Kcnip3 Calsenilin in Mus musculus

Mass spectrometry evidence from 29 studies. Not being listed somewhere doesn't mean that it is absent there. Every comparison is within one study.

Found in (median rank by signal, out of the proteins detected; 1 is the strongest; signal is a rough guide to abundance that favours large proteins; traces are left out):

• cortex | no. 2500 of 6700 (1 study)
• cerebellum | no. 2900 of 6700 (4 studies, 1800 to 3500)
• hypothalamus | no. 3300 of 6700 (4 studies, 2600 to 4400)
• thalamus | no. 4200 of 8800 (1 study)
• cerebral cortex | no. 4000 of 7100 (4 studies, 3300 to 4700)
• brain | no. 4000 of 6900 (7 studies, 3400 to 5100)
• hippocampus | no. 4300 of 6700 (6 studies, 1300 to 5500)
• dorsal root ganglion | no. 4600 of 7600 (2 studies, 3100 to 6000)
• spinal cord stem cell cultures | no. 4600 of 7700 (1 study)
• striatum | no. 5000 of 7700 (2 studies, 4200 to 5800)
• primary neurons | no. 6200 of 9200 (1 study)

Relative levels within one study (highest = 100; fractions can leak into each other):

• cerebellum 100, cerebral cortex 37, hippocampus 30
• dorsal spinal cord 100, dorsal root ganglion 16
• cerebellum 100, tectum 81, olfactory bulb 68, striatum 65, down to septum 45

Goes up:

• synaptic membrane fraction from striatum of mice | glutamatergic neuron-specific Fbxo7 knockout vs wild type | 1.8× (n=3)

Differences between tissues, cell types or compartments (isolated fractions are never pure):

• Mus musculus | cerebellum vs frontal cortex | 1.7× higher (n=8)
• Mus musculus | dorsal spinal cord vs dorsal root ganglia | 6.3× higher (n=6)